## Homo sapiens HID1 (Protein HID1) [Q8IV36]

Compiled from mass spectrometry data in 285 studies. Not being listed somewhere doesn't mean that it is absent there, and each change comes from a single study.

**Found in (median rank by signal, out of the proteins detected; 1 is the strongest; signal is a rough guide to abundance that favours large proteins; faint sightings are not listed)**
  prostate cancer organoids | rank 980 of 7100 (1 study)
  exocrine pancreas | rank 990 of 5800 (2 studies, 940 to 1000)
  pancreas | rank 870 of 3600 (6 studies, 530 to 1200)
  bone marrow plasma cells | rank 1100 of 4900 (2 studies, 370 to 1800)
  intestinal organoid monolayers (Homo sapiens with microbial community) | rank 1300 of 6300 (1 study)
  jejunal enteroids | rank 1300 of 6700 (1 study)
  sperm | rank 1200 of 5000 (3 studies, 770 to 3000)
  prostate | rank 1200 of 4700 (2 studies, 720 to 1700)
  MCF7 and T47D cells | rank 1500 of 7400 (1 study)
  mammary xenograft tumor (Homo sapiens with Mus musculus) | rank 1600 of 8100 (1 study)
  SK-BR-3 cells | rank 1400 of 5600 (3 studies, 720 to 2000)
  exocrine pancreas parenchyma | rank 1400 of 5900 (1 study)
  endothelial colony forming cells | rank 1800 of 8300 (1 study)
  transplanted colon organoids | rank 1300 of 4700 (1 study)
  enteroids | rank 1600 of 6300 (1 study)
  pancreatic neuroendocrine neoplasm | rank 1700 of 7000 (1 study)
  TT cells | rank 1800 of 8100 (1 study)
  MCF7-TR cells | rank 1200 of 3100 (1 study)
  pancreatic islets | rank 1400 of 4700 (3 studies, 1100 to 1900)
  T47D cells | rank 1400 of 4300 (8 studies, middle half 1100 to 1600)
  tumor | rank 1700 of 6200 (1 study)
  breast tumor | rank 1500 of 4600 (5 studies, 510 to 3300)
  Calu-3 cells (Homo sapiens with Severe acute respiratory syndrome coronavirus 2) | rank 1900 of 7400 (4 studies, 1000 to 3300)
  LNCaP cells | rank 1700 of 6000 (7 studies, 1100 to 2900)
  NCI-H660 cells | rank 2200 of 9500 (1 study)
  MCF-7 cells | rank 1700 of 5000 (27 studies, middle half 1400 to 1900)
  lung | rank 2300 of 8800 (3 studies, 1600 to 5700)
  SW1463 cells | rank 2300 of 8600 (1 study)
  pancreatic β-like cell spheroids | rank 1200 of 2400 (1 study)
  blastocyst | rank 1900 of 5800 (1 study)
  BT-20 cells | rank 2300 of 8100 (1 study)
  jejunal mucosa | rank 2100 of 6400 (1 study)
  pheochromocytoma cells | rank 1600 of 3600 (1 study)
  iPSC-derived neurons | rank 2300 of 6900 (3 studies, 2200 to 3000)
  LS180 cells | rank 2900 of 11000 (1 study)
  patient-derived tumoroids | rank 2300 of 6600 (1 study)
  low-grade serous ovarian cancer cells | rank 1600 of 3400 (1 study)
  MDA-MB-468 cells | rank 2200 of 6200 (4 studies, 1200 to 3200)
  VCaP cells | rank 2200 of 6300 (2 studies, 1700 to 2800)
  COR-L24 cells | rank 2700 of 8500 (1 study)
  honeycomb cyst airway | rank 1800 of 3500 (1 study)
  pancreatic stroma | rank 2200 of 5300 (1 study)
  Calu-3 cells | rank 2500 of 7400 (2 studies, 1700 to 3400)
  MFM223 and MDA-MB-231 cells | rank 2500 of 6900 (1 study)
  intestinal epithelial cell monolayers | rank 2200 of 5500 (1 study)
  RERF-LC-KJ cells | rank 1700 of 3300 (1 study)
  dermal microvascular endothelial cells | rank 2500 of 6500 (1 study)
  colorectal adenoma | rank 2200 of 5200 (2 studies, 2100 to 2300)
  ovarian tumor | rank 2700 of 7300 (3 studies, 1500 to 3400)
  prefrontal cortex | rank 2900 of 8500 (1 study)
  22Rv1 cells | rank 2400 of 6000 (5 studies, 1400 to 4200)
  LNCaP AI cells | rank 2600 of 6700 (1 study)
  induced neurons | rank 2400 of 5900 (3 studies, 1600 to 3000)
  mammary epithelial and breast cancer cell lines | rank 2100 of 4300 (1 study)
  pancreatic tumor | rank 2900 of 8200 (2 studies, 2400 to 3400)
  MDA-MB-415 cells | rank 2000 of 4000 (1 study)
  BT-474 cells | rank 2500 of 5800 (4 studies, 520 to 3300)
  esophagus | rank 2500 of 5800 (3 studies, 2100 to 2800)
  pancreatic tumor epithelium | rank 1900 of 3200 (1 study)
  cortical organoids | rank 2600 of 6100 (1 study)
  HCC1937 cells | rank 2100 of 4100 (1 study)
  KM12 cells | rank 2800 of 6700 (1 study)
  PANC-1 cells | rank 3200 of 8600 (1 study)
  olfactory mucosa | rank 2000 of 3300 (1 study)
  pancreatic duct-like organoids | rank 2500 of 5200 (2 studies, 2400 to 2600)
  colon | rank 2300 of 4400 (6 studies, 1100 to 3900)
  iPSC-derived dopaminergic neurons | rank 3300 of 8800 (1 study)
  MDA-MB-231-LM2 cells | rank 2600 of 5600 (1 study)
  liver sinusoidal endothelial cells | rank 2900 of 6800 (1 study)
  ileum | rank 2100 of 3500 (1 study)
  colon mucosa | rank 2400 of 4600 (2 studies, 2300 to 2500)
  KM12L4a cells | rank 2700 of 5600 (1 study)
  MDA-MB-231 cells | rank 2700 of 5600 (5 studies, 2200 to 5800)
  CA1 region of hippocampus | rank 2700 of 5300 (1 study)
  colon organoids | rank 2100 of 3300 (3 studies, 1400 to 2600)
  colon goblet cells | rank 3000 of 6800 (1 study)
  iPSC-derived midbrain dopaminergic neurons | rank 3000 of 6800 (2 studies, 1700 to 4400)
  Ishikawa cells | rank 3100 of 6800 (1 study)
  hippocampus | rank 2700 of 5000 (2 studies, 2100 to 3200)
  Purkinje cells | rank 2200 of 3400 (1 study)
  colorectal cancer organoids | rank 3000 of 6300 (2 studies, 2900 to 3200)
  trophoblast stem cells | rank 2800 of 5200 (2 studies, 2400 to 3100)
  SUM159PT cells | rank 2900 of 5600 (1 study)
  premotor cortex | rank 2400 of 3700 (1 study)
  NIH:OVCAR-3 cells | rank 2700 of 4900 (1 study)
  blood outgrowth endothelial cells | rank 3600 of 8300 (1 study)
  dentate gyrus | rank 2800 of 4900 (1 study)
  white matter | rank 3300 of 6900 (1 study)
  cerebral organoids | rank 3100 of 6100 (2 studies, 2500 to 3700)
  prostate cancer cells | rank 3900 of 9600 (1 study)
  lung endothelial cells | rank 3700 of 8500 (1 study)
  stem cell-derived islets | rank 2800 of 4700 (1 study)
  cardiac endothelial cells | rank 3700 of 8400 (1 study)
  rectal cancer | rank 2600 of 4000 (1 study)
  placenta barrier model | rank 3500 of 7000 (1 study)
  HUVEC | rank 3500 of 7300 (2 studies, 2900 to 4100)
  cerebral cortex | rank 3300 of 6200 (2 studies, 3200 to 3300)
  PC-3 cells | rank 3600 of 7200 (4 studies, 2500 to 4300)
  kidney endothelial cells | rank 3900 of 8500 (1 study)
  umbilical vein endothelial cells | rank 3300 of 5900 (2 studies)
  Caco-2 cells (Homo sapiens with Severe acute respiratory syndrome coronavirus 2) | rank 3400 of 6300 (2 studies, 3000 to 3900)
  HT-29 cells | rank 3900 of 8300 (4 studies, 1600 to 4100)
  jejunal enterocytes | rank 3400 of 6200 (1 study)
  bile duct | rank 3000 of 4600 (1 study)
  neurons | rank 3300 of 5800 (1 study)
  iPSC-derived cortical neurons | rank 3200 of 5500 (2 studies, 2100 to 4400)
  SW480 cells | rank 4100 of 8800 (2 studies, 2600 to 5700)
  WaGa cells (Homo sapiens with Merkel cell polyomavirus) | rank 2800 of 4200 (1 study)
  BT-549 cells | rank 3400 of 5900 (2 studies, 3200 to 3600)
  Hep3B2.1-7 cells | rank 3600 of 6600 (1 study)
  cultured cancer cells | rank 4100 of 8300 (1 study)
  LS174T cells | rank 3500 of 6000 (1 study)
  RPMI 8226 cells | rank 3100 of 4900 (1 study)
  temporal cortex | rank 3300 of 5300 (1 study)
  colorectal tumor | rank 3500 of 6100 (3 studies, 1400 to 3500)
  ovarian carcinoma | rank 3000 of 4400 (1 study)
  dermal lymphatic endothelial cells | rank 3100 of 4600 (1 study)
  liver endothelial cells | rank 4200 of 8400 (1 study)
  breast | rank 3700 of 6600 (2 studies, 3300 to 4100)
  KM12C cells | rank 3800 of 6800 (1 study)
  SH-SY5Y cells | rank 4000 of 7500 (9 studies, middle half 3600 to 5700)
  Caco-2 cells | rank 3700 of 6300 (2 studies, 3500 to 3900)
  double-positive cells | rank 3600 of 5800 (1 study)
  lung tumor | rank 3600 of 5900 (2 studies, 2800 to 4400)
  OE33 cells | rank 3500 of 5500 (1 study)
  DLD-1 cells | rank 4500 of 8900 (3 studies, 3700 to 5300)
  A549 cells (Homo sapiens with Simian adenovirus Y25 with Severe acute respiratory syndrome coronavirus 2) | rank 3800 of 6400 (1 study)
  HCT116 cells | rank 4000 of 6900 (12 studies, middle half 3700 to 4400)
  MCF10A cells | rank 3900 of 6500 (2 studies, 3000 to 4800)
  KM12SM cells | rank 4000 of 6700 (1 study)
  H441 cells | rank 4300 of 7700 (2 studies, 4000 to 4700)
  Jurkat cells | rank 4300 of 7500 (1 study)
  craniopharyngioma | rank 3600 of 5300 (1 study)
  brain endothelial cells | rank 4700 of 8500 (1 study)
  Merkel cell carcinoma xenograft tumor (Homo sapiens with Mus musculus) | rank 5200 of 11000 (1 study)
  A549 cells (Homo sapiens with Influenza A virus) | rank 4800 of 8800 (2 studies, 4400 to 5200)
  embryoid bodies | rank 4900 of 8900 (1 study)
  RKO cells | rank 4400 of 7200 (2 studies, 3700 to 5100)
  medulloblastoma tumor | rank 4700 of 8300 (1 study)
  neural progenitor cells | rank 4000 of 5700 (1 study)
  SU.86.86 cells | rank 4600 of 7900 (1 study)
  iPSC-derived cardiomyocytes | rank 5500 of 11000 (1 study)
  aortic endothelial cells | rank 4900 of 8600 (1 study)
  HAP1 cells | rank 4700 of 7800 (4 studies, 2700 to 5500)
  A549 cells | rank 4600 of 7400 (8 studies, middle half 4400 to 4800)
  GP2d cells | rank 4400 of 6700 (1 study)
  2-cell embryo | rank 4200 of 6100 (1 study)
  medulloblastoma | rank 4800 of 7700 (2 studies, 4600 to 4900)
  Huh7 cells | rank 4700 of 7400 (3 studies, 4000 to 4800)
  kidney | rank 4400 of 6400 (1 study)
  melanoma | rank 4800 of 7300 (1 study)
  SNU-C5 cells | rank 5000 of 8000 (1 study)
  induced pluripotent stem cells | rank 5000 of 8000 (1 study)
  hippocampal graft (Homo sapiens with Mus musculus) | rank 4900 of 7600 (1 study)
  MIA PaCa-2 cells | rank 5200 of 8600 (1 study)
  SNU-C5 cells (Homo sapiens with Escherichia coli) | rank 5400 of 9100 (1 study)
  iPSC-derived neuronal cells | rank 5000 of 7600 (1 study)
  iPSC-derived endothelial cells | rank 4700 of 6700 (1 study)
  iPSC-derived neural cells | rank 5200 of 8300 (1 study)
  SK-N-BE(2) cells | rank 5100 of 7600 (1 study)
  HEK293 cells | rank 5600 of 8700 (5 studies, 4700 to 6300)
  SK-MEL-28 cells | rank 6500 of 11000 (1 study)
  NCI-H929 cells | rank 5800 of 8500 (1 study)
  PSN1 cells | rank 6100 of 8900 (1 study)
  1321N1 cells | rank 7400 of 11000 (1 study)

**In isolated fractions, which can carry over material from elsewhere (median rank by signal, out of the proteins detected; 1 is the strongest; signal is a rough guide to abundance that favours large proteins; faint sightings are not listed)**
  MCF7 cells, extracellular vesicles | rank 560 of 2600 (1 study)
  seminal plasma, extracellular vesicles | rank 560 of 2200 (1 study)

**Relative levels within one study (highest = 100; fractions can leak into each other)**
  prostate cancer cell lines 100, breast cancer cell lines 57, stomach cancer cell lines 49, large intestine cancer cell lines 48, down to soft tissue cancer cell lines 10
  LCC2 cells 100, SK-BR-3 cells 93, MCF7 cells 67, HCC1954 cells 45, down to BT-549 cells 26
  HCC1419 cells 100, T47D cells 83, MCF7 cells 55, BT-20 cells 27, down to SUM149PT cells 22
  MDA-MB-453 cells 100, SUM185PE cells 48, MDA-MB-468 cells 32, HCC2157 cells 30, down to HCC1599 cells 18
  CCRF-HSB-2 cells 100, A3 cells 87, MOLT-14 cells 86, KARPAS-45 cells 64, down to SEM cells 21
  TT cells 100, COR-L24 cells 56, SU.86.86 cells 14, KYSE-270 cells 4
  PLC/PRF/5 cells 100, Hep3B cells 60, SNU-182 cells 57, HepG2 cells 29, down to Huh7 cells 1
  MCF7 cells 100, A431 cells 6, NCI-H2030 cells 4, Jurkat cells 4
  MCF7 cells 100, LNCaP cells 60, U2OS cells 5, GAMG cells 3, down to HEK293 cells 1

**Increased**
  human 22Rv1 prostate cancer cells vs human RWPE-1 benign prostate epithelial cells; 22Rv1 prostate cancer cells vs benign RWPE-1 cells, both in MEM: 4.3× (n=3)
  surgically resected breast tissue from patients with triple-negative breast cancer; triple-negative breast tumor vs matched adjacent non-tumor tissue: 2.7× (n=9)
  colon mucosa from surgical resections of humans; inflamed Crohn's disease vs non-IBD control: 1.9× (n=8)
  human neural stem cells differentiated in culture for 14 days vs human neural stem cells in culture; 14 days of differentiation (PBS) vs undifferentiated: 1.6× (n=3)
  embryoid bodies differentiated from human HS980 embryonic stem cells vs human HS980 embryonic stem cells; embryoid body differentiation vs undifferentiated stem cells: 2.4× (n=3)
  esophageal biopsies from humans; Barrett's esophagus vs normal esophagus: 2.7× (n=5)
  human HCT116 colorectal cancer cells; CSC-enriched spheroids in serum-free 3D culture vs adherent parental cells in serum-containing medium: 5× (n=3)
  human HEK293 cells; ATP5F1B knockout vs wild type: 1.8× (n=3)
  human HT-29 colorectal adenocarcinoma cells; 25 µM mitragynine (24 h) vs DMSO vehicle: 1.5× (n=5)
  human HT-29 colorectal adenocarcinoma cells; 50 µM mitragynine (24 h) vs DMSO vehicle: 2.5× (n=5)
  human Huh7.5 hepatoma cells transduced with lentivirus; dengue virus 2 infection vs mock, in empty-vector control cells: quantified only in control DENV (n=5)
  human hiPSC-derived Ngn2-induced neurons vs human hiPSCs; Ngn2-induced neurons (18 days) vs hiPSCs: 110× (n=2)
  H9 human embryonic stem cells differentiating into induced neurons by NGN2 induction; day 1 vs day 0 of neuronal differentiation: 1.4× (n=2)
  H9 human embryonic stem cells differentiating into induced neurons by NGN2 induction; day 2 vs day 0 of neuronal differentiation: 1.3× (n=2)
  H9 human embryonic stem cells differentiating into induced neurons by NGN2 induction; day 6 vs day 0 of neuronal differentiation: 2× (n=2)
  H9 human embryonic stem cells differentiating into induced neurons by NGN2 induction; day 8 vs day 0 of neuronal differentiation: 4.6× (n=2); this study has 2 more such comparisons
  human iPSC-derived NGN2-induced glial-free excitatory neurons (igNeurons) differentiated from iPSCs; 9 days of differentiation vs undifferentiated iPSCs: quantified only in Day 9 (n=3)
  human iPSC-derived NGN2-induced glial-free excitatory neurons (igNeurons) differentiated from iPSCs; day 40 neurons vs undifferentiated iPSCs: quantified only in Day 40 (n=3)
  human H9 embryonic stem cell-derived induced neurons at day 20 of differentiation; ATG12 knockout vs wild type: 1.4× (n=4)
  human iPSC-derived cells carrying doxycycline-inducible NGN2, cultured feeder-free; day 7 of neuronal induction vs undifferentiated iPSCs: 4.8× (n=3)
  human iPSC-derived cells carrying doxycycline-inducible NGN2, cultured feeder-free; day 14 of neuronal induction vs undifferentiated iPSCs: 8.1× (n=3)
  human iPSC-derived cardiomyocytes; day 60 vs day 5 of maturation, cTnC D65A mutant: 13× (n=3)
  human induced pluripotent stem cells differentiated into keratinocytes in culture; day 17 of differentiation vs day 0: 4.5× (n=5)
  human KOLF2.1J iPSCs differentiated into neurons in culture; day 7 of neuronal differentiation vs undifferentiated iPSCs: 8.6× (n=5)
  human KOLF2.1J iPSCs differentiated into neurons in culture; day 10 of neuronal differentiation vs undifferentiated iPSCs: 14× (n=5)
  human KOLF2.1J iPSCs differentiated into neurons in culture; day 14 of neuronal differentiation vs undifferentiated iPSCs: 17× (n=5)
  human KOLF2.1J iPSCs differentiated into neurons in culture; day 21 of neuronal differentiation vs undifferentiated iPSCs: 17× (n=5)
  human KOLF2.1J iPSCs differentiated into neurons in culture; day 28 of neuronal differentiation vs undifferentiated iPSCs: 14× (n=5)
  human NGN3-inducible iPSC-derived neurons (NGN3m line) differentiated in culture; day 5 vs day 3 of doxycycline-induced NGN3 differentiation: quantified only in Day 5 (n=3)
  human Ff-I01 iPSCs differentiated into hepatocyte-like cells in 2D culture; day 21 of differentiation vs day 0 iPSCs: 3.1× (n=3)
  human LNCaP prostate cancer cells vs human RWPE-1 benign prostate epithelial cells; LNCaP prostate cancer cells vs benign RWPE-1 cells, both in MEM: 8.7× (n=3)
  human LNCaP cells grown in charcoal-stripped serum medium; 10 nM R1881 vs ethanol vehicle: 3.1× (n=3)
  human LUHMES cells differentiated towards neurons in culture; day 15 of differentiation vs day 0, wild type: quantified only in WT day 15 (n=3)
  human MDA-MB-231 breast cancer cells; palbociclib (7 days) vs DMSO, in serum-containing medium: 1.4× (n=2)
  human NCI-H510 small cell lung cancer cells with doxycycline-inducible ONECUT2; ONECUT2 induction with doxycycline vs uninduced: 1.8× (n=4)
  human OCI-Ly18 diffuse large B cell lymphoma cells; DOT1L inhibitor plus EZH2 inhibitor vs DMSO: quantified only in Combination (n=4)
  human OCI-Ly7 diffuse large B cell lymphoma cells; EZH2 inhibitor vs DMSO: 1.7× (n=4)
  human high-grade serous ovarian cancer cells; MEK inhibitor (72 h) vs DMSO: 1.7× (n=3)
  human PANC-1 pancreatic cancer cells; RMC-7977 (168 h) vs DMSO: 3.1× (n=3)
  pancreatic cells differentiated in vitro from human embryonic stem cell line HUES8; day 59 duct-like organoids vs day 13 pancreatic progenitors: 2× (n=3)
  human PC3 prostate cancer cells vs human RWPE-1 benign prostate epithelial cells; PC3 prostate cancer cells vs benign RWPE-1 cells, both in MEM: 11× (n=3)
  primary human retinal endothelial cells; miR-143 mimic vs scrambled control miRNA: 3× (n=4)
  human SH-SY5Y neuroblastoma cells; retinoic acid (7 days) vs vehicle: 1.6× (n=3)
  human SH-SY5Y neuroblastoma cells; differentiated vs undifferentiated, wild type: 1.6× (n=3)
  human SH-SY5Y neuroblastoma cells; retinoic acid in 10% FBS for 6 days vs undifferentiated: 2.2× (n=3)
  human SH-SY5Y neuroblastoma cells; retinoic acid then retinoic acid plus TPA in 10% FBS for 6 days vs undifferentiated: 2.3× (n=3)
  human SH-SY5Y neuroblastoma cells; retinoic acid in 3% FBS for 6 days vs undifferentiated: 2.5× (n=3)
  human SH-SY5Y neuroblastoma cells; retinoic acid then retinoic acid plus TPA in 3% FBS for 6 days vs undifferentiated: 2.3× (n=3)
  human SW1222 colorectal cancer cells; hypoxia vs normoxia, both at pH 7.4: 2.9× (n=3)
  human SW1222 colorectal cancer cells; hypoxia vs normoxia, both at pH 6.4: 2.4× (n=3)
  human SW1222 colorectal cancer cells; acidic pH 6.4 vs pH 7.4, both in hypoxia: 2× (n=3)
  human SW620 colorectal adenocarcinoma cells vs human SW480 colorectal adenocarcinoma cells; SW620 vs SW480 cells: 1.4× (n=3)
  human VCaP prostate cancer cells after 2 days in hormone-deprived medium; 1 nM R1881 for 28 h vs DMSO: 2.2× (n=3)
  human WaGa Merkel cell carcinoma cells; TA shRNA knockdown vs no knockdown, both with doxycycline for 9 days: 1.8× (n=3)
  human WaGa Merkel cell carcinoma cells; TA shRNA knockdown vs wild type (10 days): 1.7× (n=3)

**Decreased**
  human A549-ACE2 cells; DZNep vs vehicle, SARS-CoV infected: quantified only in SARS-CoV vehicle (n=4)
  brain organoids derived from human induced pluripotent stem cells; prototypic OROV BeAn infection vs mock: 2.1× (n=3)
  brain organoids derived from human induced pluripotent stem cells; novel reassortant OROV infection vs mock: 2.1× (n=3)
  colorectal carcinoma tissue vs colorectal adenoma tissue; colorectal cancer vs adenoma: 2× (n=30)
  laser-microdissected epithelial cells from human fallopian tube lesions and high-grade serous carcinoma; STIL vs FOXJ1-negative epithelium: 2.3× (n=8)
  human HEK293 cells; BI03058451 (1 µM, 24 h) vs DMSO: 1.5× (n=3)
  human HEK293 wild-type cells; hypoxia (1% O2, 1 week) vs normoxia (21% O2): 2.8× (n=3)
  day-12 induced neurons derived from human H9 embryonic stem cells; Torin vs untreated, in quintuple ER-phagy receptor knockout: 1.4× (n=3)
  human induced pluripotent stem cells differentiated into keratinocytes in culture; passage 0 vs day 17 of differentiation: 6.3× (n=5)
  early-stage non-small cell lung cancer tumours; squamous cell carcinoma vs adenocarcinoma: 1.5× (n=32)
  human NCI-H1944 lung adenocarcinoma cells; IFN-γ (48 h) vs no IFN-γ, both with PTP4A1 siRNA: 1.4× (n=3)
  hSYN1::dTomato-positive cells FACS-sorted from telencephalic organoids grown from human H9 dual reporter stem cells; day 120 vs day 40 in hSYN1::dTomato+ neurons: 1.4× (n=3)
  formalin-fixed paraffin-embedded pancreas tissue from people; acinar cell carcinoma vs normal: 1.7× (n=9)
  formalin-fixed paraffin-embedded pancreas tissue from people; pancreatoblastoma vs normal: 4.1× (n=9)
  formalin-fixed paraffin-embedded pancreas tissue from people; pancreatic ductal adenocarcinoma vs normal: 3.8× (n=9)
  formalin-fixed paraffin-embedded pancreas tissue from people; pancreatoblastoma vs acinar cell carcinoma: 2.4× (n=10)
  laser-microdissected cells from formalin-fixed prostate tissue of a patient with signet ring cell carcinoma; signet ring carcinoma cells vs non-cancerous epithelial cells: 1.6× (n=3)
  human PSN1 pancreatic cancer cells; JNJ-64619178 plus indisulam (96 h) vs DMSO: 1.7× (n=8)
  human induced pluripotent stem cell-derived retinal pigment epithelium monolayers; 48 h after enzymatic dissociation vs undissociated monolayer: 1.4× (n=3)
  human pluripotent stem cells differentiating into cerebral organoids; 4 days vs 0 min of differentiation: 1.6× (n=4)
  human pluripotent stem cells differentiating into cerebral organoids; 8 days vs 0 min of differentiation: 1.8× (n=4)
  human VL-17A cells (HepG2 derivative overexpressing alcohol dehydrogenase and CYP2E1); 100 mM ethanol for 48 h vs untreated: 1.5× (n=5)

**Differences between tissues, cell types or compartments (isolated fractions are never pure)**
  Homo sapiens; HUVECs vs iPSCs: 5.1× higher (n=3)
  Homo sapiens; KURAMOCHI vs NIHOVCAR3 cells: quantified only in NIHOVCAR3 (n=6)
  Homo sapiens; MCF-7 vs HEK293 cells: 11× higher (n=3)

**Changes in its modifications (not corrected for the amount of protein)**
  S593 phosphorylation (Q8IV36): human HaCaT cells; 10% serum (10 min) vs untreated: 1.6× higher (n=4)
  S593 phosphorylation (Q8IV36): human ML-1 cells; 10% serum (10 min) vs untreated: 1.6× higher (n=4)
  S593 phosphorylation (Q8IV36): human SW-480 colorectal adenocarcinoma cells; LB-100 (4 µM, 12 h) vs untreated: 1.9× higher (n=4)
  S648 phosphorylation (Q8IV36): human NCI-H358 lung cancer cells; MRTX1257 (72 h) vs DMSO: 2.6× higher (n=4)
  S653 phosphorylation (Q8IV36): human NCI-H358 lung cancer cells; MRTX1257 (72 h) vs DMSO: 2.5× higher (n=4)
  S653 phosphorylation (Q8IV36): human OVCAR5 ovarian cancer cells; cisplatin for 24 h vs untreated, V5 control cells: 2.1× lower (n=4)
  S653 phosphorylation (Q8IV36): human OVCAR5 ovarian cancer cells; cisplatin for 24 h vs untreated, V5-CT45 cells: 2.4× lower (n=4)
  S653 phosphorylation (Q8IV36): human pluripotent stem cells differentiating into cerebral organoids; 4 days vs 0 min of differentiation: 1.9× lower (n=4)
  S670 phosphorylation (Q8IV36): human DLD-1 cells; 10% serum (10 min) vs untreated: 2.6× higher (n=4)
  T584 phosphorylation (Q8IV36): human NCI-H358 lung cancer cells; MRTX1257 (72 h) vs DMSO: 1.5× higher (n=4)
  T620 phosphorylation (Q8IV36): human BT-474 cells; 10% serum (10 min) vs untreated: 1.5× higher (n=4)